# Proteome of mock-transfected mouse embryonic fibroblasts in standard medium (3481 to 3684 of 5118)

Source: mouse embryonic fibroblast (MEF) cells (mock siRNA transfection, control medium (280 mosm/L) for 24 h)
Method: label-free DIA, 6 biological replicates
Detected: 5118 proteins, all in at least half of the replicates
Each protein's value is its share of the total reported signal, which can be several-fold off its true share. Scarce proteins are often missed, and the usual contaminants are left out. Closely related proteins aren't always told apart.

Pum2 (Pumilio homolog 2): 18 ppm; Tnfaip2 (Tumor necrosis factor alpha-induced protein 2): 18 ppm; Med4 (Mediator of RNA polymerase II transcription subunit 4): 18 ppm; Zmat2 (Zinc finger matrin-type protein 2): 18 ppm; Wdr45 (WD repeat domain phosphoinositide-interacting protein 4): 18 ppm; Shcbp1 (SHC SH2 domain-binding protein 1): 18 ppm; Commd4 (COMM domain-containing protein 4): 18 ppm; Ncapg2 (Condensin-2 complex subunit G2): 18 ppm; Ppp4r3b (Serine/threonine-protein phosphatase 4 regulatory subunit 3B): 18 ppm; Actr10 (Actin-related protein 10): 18 ppm; Ggct (Gamma-glutamylcyclotransferase): 18 ppm; Tmem245 (Transmembrane protein 245): 18 ppm; Pfdn6 (Prefoldin subunit 6): 18 ppm; Arvcf (Splicing regulator ARVCF): 18 ppm; Brd8 (Bromodomain-containing protein 8): 18 ppm; Paxbp1 (PAX3- and PAX7-binding protein 1): 18 ppm; Men1 (Menin): 18 ppm; Zfyve19 (Abscission/NoCut checkpoint regulator): 18 ppm; Gstm5 (Glutathione S-transferase Mu 5): 18 ppm; Ifit1 (Antiviral innate immune response effector IFIT1): 18 ppm; Ppox (Protoporphyrinogen oxidase): 18 ppm; Pcid2 (PCI domain-containing protein 2): 18 ppm; Wac (WW domain-containing adapter protein with coiled-coil): 18 ppm; Fdft1 (Squalene synthase): 18 ppm; Tbl1x (F-box-like/WD repeat-containing protein TBL1X): 18 ppm; Romo1 (Reactive oxygen species modulator 1): 18 ppm; Tbc1d8b (TBC1 domain family member 8B): 18 ppm; Rfx5 (DNA-binding protein Rfx5): 18 ppm.
P2rx7 (P2X purinoceptor 7): 18 ppm; Farp2 (FERM, ARHGEF and pleckstrin domain-containing protein 2): 18 ppm; Kdm4b (Lysine-specific demethylase 4B): 18 ppm; Cdt1 (DNA replication factor Cdt1): 18 ppm; Timmdc1 (Complex I assembly factor TIMMDC1, mitochondrial): 18 ppm; Nol8 (Nucleolar protein 8): 18 ppm; Pgs1 (CDP-diacylglycerol--glycerol-3-phosphate 3-phosphatidyltransferase, mitochondrial): 18 ppm; Arb2a (Cotranscriptional regulator ARB2A): 18 ppm; Sec24a (Protein transport protein Sec24A): 18 ppm; Ndufaf7 (Protein arginine methyltransferase NDUFAF7, mitochondrial): 18 ppm; Lrrc8c (Volume-regulated anion channel subunit LRRC8C): 18 ppm; Timm21 (Mitochondrial import inner membrane translocase subunit Tim21): 18 ppm; Dcun1d1 (DCN1-like protein 1): 18 ppm; Dnajc21 (DnaJ homolog subfamily C member 21): 18 ppm; Txnl4a (Thioredoxin-like protein 4A): 18 ppm; C4b (Complement C4-B): 18 ppm; Raf1 (RAF proto-oncogene serine/threonine-protein kinase): 18 ppm; Ppp1r2 (Protein phosphatase inhibitor 2): 18 ppm; Nmi (N-myc-interactor): 18 ppm; Usp48 (Ubiquitin carboxyl-terminal hydrolase 48): 18 ppm; Bphl (Serine hydrolase BPHL): 18 ppm; Trim33 (E3 ubiquitin-protein ligase TRIM33): 18 ppm; Arfgef2 (Brefeldin A-inhibited guanine nucleotide-exchange protein 2): 18 ppm; Gmnn (Geminin): 18 ppm; Arhgap17 (Rho GTPase-activating protein 17): 18 ppm; Mon2 (Protein MON2 homolog): 18 ppm; Pdcd4 (Programmed cell death protein 4): 18 ppm; Pigk (GPI-anchor transamidase): 18 ppm.
U2af1l4/U2af1 (Splicing factor U2AF 26 kDa subunit): 18 ppm; Frmd8 (FERM domain-containing protein 8): 18 ppm; Stk24 (Serine/threonine-protein kinase 24): 18 ppm; Nedd8 (Ubiquitin-like protein NEDD8): 18 ppm; Oasl1 (2'-5'-oligoadenylate synthase-like protein 1): 17 ppm; Exoc5 (Exocyst complex component 5): 17 ppm; Pip4p1 (Type 1 phosphatidylinositol 4,5-bisphosphate 4-phosphatase): 17 ppm; Ndufaf1 (Complex I intermediate-associated protein 30, mitochondrial): 17 ppm; Elf2 (ETS-related transcription factor Elf-2): 17 ppm; Lancl2 (LanC-like protein 2): 17 ppm; Tmbim6 (Bax inhibitor 1): 17 ppm; Vamp4 (Vesicle-associated membrane protein 4): 17 ppm; Napg (Gamma-soluble NSF attachment protein): 17 ppm; Pih1d1 (PIH1 domain-containing protein 1): 17 ppm; Lpl (Lipoprotein lipase): 17 ppm; Smap2 (Stromal membrane-associated protein 2): 17 ppm; Nacc1 (Nucleus accumbens-associated protein 1): 17 ppm; Pon2 (Serum paraoxonase/arylesterase 2): 17 ppm; Mcm3ap (Germinal-center associated nuclear protein): 17 ppm; Tns2 (Tensin-2): 17 ppm; Gtf2e2 (General transcription factor IIE subunit 2): 17 ppm; Ccn1 (CCN family member 1): 17 ppm; Nipsnap3b (Protein NipSnap homolog 3B): 17 ppm; Taf5 (Transcription initiation factor TFIID subunit 5): 17 ppm; Snrpc (U1 small nuclear ribonucleoprotein C): 17 ppm; Hibch (3-hydroxyisobutyryl-CoA hydrolase, mitochondrial): 17 ppm; Nme7 (Nucleoside diphosphate kinase homolog 7): 17 ppm; Gosr2 (Golgi SNAP receptor complex member 2): 17 ppm.
Yeats4 (YEATS domain-containing protein 4): 17 ppm; Ect2 (Protein ECT2): 17 ppm; Calcoco1 (Calcium-binding and coiled-coil domain-containing protein 1): 17 ppm; Fcho2 (F-BAR domain only protein 2): 17 ppm; Acap2 (Arf-GAP with coiled-coil, ANK repeat and PH domain-containing protein 2): 17 ppm; Hectd1 (E3 ubiquitin-protein ligase HECTD1): 17 ppm; Tubb3 (Tubulin beta-3 chain): 17 ppm; Pacsin3 (Protein kinase C and casein kinase II substrate protein 3): 17 ppm; Cog1 (Conserved oligomeric Golgi complex subunit 1): 17 ppm; Sumf1 (Formylglycine-generating enzyme): 17 ppm; Cript (Cysteine-rich PDZ-binding protein): 17 ppm; Ddx31 (ATP-dependent DNA helicase DDX31): 17 ppm; Il6st (Interleukin-6 receptor subunit beta): 17 ppm; Mrpl30 (Large ribosomal subunit protein uL30m): 17 ppm; Ece1 (Endothelin-converting enzyme 1): 17 ppm; Ints9 (Integrator complex subunit 9): 17 ppm; Efemp1 (EGF-containing fibulin-like extracellular matrix protein 1): 17 ppm; Ints6 (Integrator complex subunit 6): 17 ppm; Elmod2 (ELMO domain-containing protein 2): 17 ppm; Yap1 (Transcriptional coactivator YAP1): 17 ppm; Tarbp2 (RISC-loading complex subunit TARBP2): 17 ppm; Cdk5rap2 (CDK5 regulatory subunit-associated protein 2): 17 ppm; Fbxo38 (F-box only protein 38): 17 ppm; Cuedc1 (CUE domain-containing protein 1): 17 ppm; Tsc2 (Tuberin): 17 ppm; Aldh1a1 (Aldehyde dehydrogenase 1A1): 17 ppm; Odr4 (Protein odr-4 homolog): 17 ppm; Plcd1 (1-phosphatidylinositol 4,5-bisphosphate phosphodiesterase delta-1): 17 ppm.
Ranbp10 (Ran-binding protein 10): 17 ppm; L2hgdh (L-2-hydroxyglutarate dehydrogenase, mitochondrial): 17 ppm; Leo1 (RNA polymerase-associated protein LEO1): 17 ppm; P3h4 (Endoplasmic reticulum protein SC65): 17 ppm; Golm2 (Protein GOLM2): 17 ppm; Tkfc (Triokinase/FMN cyclase): 17 ppm; Dclk1 (Serine/threonine-protein kinase DCLK1): 17 ppm; Arhgap29 (Rho GTPase-activating protein 29): 17 ppm; Cc2d1b (Coiled-coil and C2 domain-containing protein 1B): 17 ppm; Zdhhc20 (Palmitoyltransferase ZDHHC20): 17 ppm; Llgl1 (Lethal(2) giant larvae protein homolog 1): 17 ppm; Uap1 (UDP-N-acetylhexosamine pyrophosphorylase): 17 ppm; Rab11fip1 (Rab11 family-interacting protein 1): 17 ppm; Prkra (Interferon-inducible double-stranded RNA-dependent protein kinase activator A): 17 ppm; Crb2 (Protein crumbs homolog 2): 17 ppm; Nosip (Nitric oxide synthase-interacting protein): 17 ppm; Tinf2 (TERF1-interacting nuclear factor 2): 17 ppm; Scamp2 (Secretory carrier-associated membrane protein 2): 17 ppm; Jund (Transcription factor JunD): 16 ppm; Cers6 (Ceramide synthase 6): 16 ppm; Ckap2l (Cytoskeleton-associated protein 2-like): 16 ppm; Armc1 (Armadillo repeat-containing protein 1): 16 ppm; Rhob (Rho-related GTP-binding protein RhoB): 16 ppm; Pisd (Phosphatidylserine decarboxylase proenzyme, mitochondrial): 16 ppm; Itch (E3 ubiquitin-protein ligase Itchy): 16 ppm; Slc25a32 (Solute carrier family 25 member 32): 16 ppm; Klc2 (Kinesin light chain 2): 16 ppm; Hsd17b7 (3-keto-steroid reductase/17-beta-hydroxysteroid dehydrogenase 7): 16 ppm.
Sra1 (Steroid receptor RNA activator 1): 16 ppm; Mrpl49 (Large ribosomal subunit protein mL49): 16 ppm; Mospd2 (Motile sperm domain-containing protein 2): 16 ppm; Rabl6 (Rab-like protein 6): 16 ppm; Tab1 (TGF-beta-activated kinase 1 and MAP3K7-binding protein 1): 16 ppm; Trmu (Mitochondrial tRNA-specific 2-thiouridylase 1): 16 ppm; Spty2d1 (Protein SPT2 homolog): 16 ppm; Cdc27 (Cell division cycle protein 27 homolog): 16 ppm; Fnbp4 (Formin-binding protein 4): 16 ppm; Fkbp7 (Peptidyl-prolyl cis-trans isomerase FKBP7): 16 ppm; Synpo (Synaptopodin): 16 ppm; Tigar (Fructose-2,6-bisphosphatase TIGAR): 16 ppm; Zfand3 (AN1-type zinc finger protein 3): 16 ppm; Vps52 (Vacuolar protein sorting-associated protein 52 homolog): 16 ppm; Polr3c (DNA-directed RNA polymerase III subunit RPC3): 16 ppm; Mtres1 (Mitochondrial transcription rescue factor 1): 16 ppm; Thyn1 (Thymocyte nuclear protein 1): 16 ppm; Abcd1 (ATP-binding cassette sub-family D member 1): 16 ppm; FRRS1 (Ferric-chelate reductase 1): 16 ppm; Casp7 (Caspase-7): 16 ppm; Llph (Protein LLP homolog): 16 ppm; Ptcd2 (Pentatricopeptide repeat-containing protein 2, mitochondrial): 16 ppm; Helb (DNA helicase B): 16 ppm; Enpp4 (Bis(5'-adenosyl)-triphosphatase enpp4): 16 ppm; Commd7 (COMM domain-containing protein 7): 16 ppm; Ivns1abp (Influenza virus NS1A-binding protein homolog): 16 ppm; Slc9a1 (Sodium/hydrogen exchanger 1): 16 ppm; Kif13a (Kinesin-like protein KIF13A): 16 ppm.
Rbm33 (RNA-binding protein 33): 16 ppm; Zwint (Outer kinetochore KNL1 complex subunit ZWINT): 16 ppm; Ndufb6 (NADH dehydrogenase [ubiquinone] 1 beta subcomplex subunit 6): 16 ppm; Cmas (N-acylneuraminate cytidylyltransferase): 16 ppm; Rnf20 (E3 ubiquitin-protein ligase BRE1A): 16 ppm; Aldh3b1 (Aldehyde dehydrogenase family 3 member B1): 16 ppm; Rufy2 (RUN and FYVE domain-containing protein 2): 16 ppm; Numb (Protein numb homolog): 16 ppm; Med12 (Mediator of RNA polymerase II transcription subunit 12): 16 ppm; Paxip1 (PAX-interacting protein 1): 16 ppm; Gpat4 (Glycerol-3-phosphate acyltransferase 4): 16 ppm; Dhodh (Dihydroorotate dehydrogenase (quinone), mitochondrial): 16 ppm; Vac14 (Protein VAC14 homolog): 16 ppm; Ehbp1l1 (EH domain-binding protein 1-like protein 1): 16 ppm; Cdca8 (Borealin): 16 ppm; Aars2 (Alanine--tRNA ligase, mitochondrial): 16 ppm; Arhgap5 (Rho GTPase-activating protein 5): 16 ppm; Grk2 (Beta-adrenergic receptor kinase 1): 16 ppm; Lzic (Protein LZIC): 16 ppm; Arhgap18 (Rho GTPase-activating protein 18): 16 ppm; Exosc7 (Exosome complex exonuclease RRP42): 16 ppm; Tbp (TATA-box-binding protein): 16 ppm; Phc2 (Polyhomeotic-like protein 2): 16 ppm; Ecsit (Evolutionarily conserved signaling intermediate in Toll pathway, mitochondrial): 16 ppm; Usp6nl (USP6 N-terminal-like protein): 16 ppm; Slc44a1 (Choline transporter-like protein 1): 16 ppm; Qtrt2 (Queuine tRNA-ribosyltransferase accessory subunit 2): 16 ppm; Adam17 (Disintegrin and metalloproteinase domain-containing protein 17): 16 ppm.
Ube2t (Ubiquitin-conjugating enzyme E2 T): 16 ppm; Tspan31 (Tetraspanin-31): 16 ppm; Snx7 (Sorting nexin-7): 16 ppm; Eml3 (Echinoderm microtubule-associated protein-like 3): 15 ppm; Utp23 (rRNA-processing protein UTP23 homolog): 15 ppm; Txndc15 (Thioredoxin domain-containing protein 15): 15 ppm; Plcd3 (1-phosphatidylinositol 4,5-bisphosphate phosphodiesterase delta-3): 15 ppm; Slc38a10 (Solute carrier family 38 member 10): 15 ppm.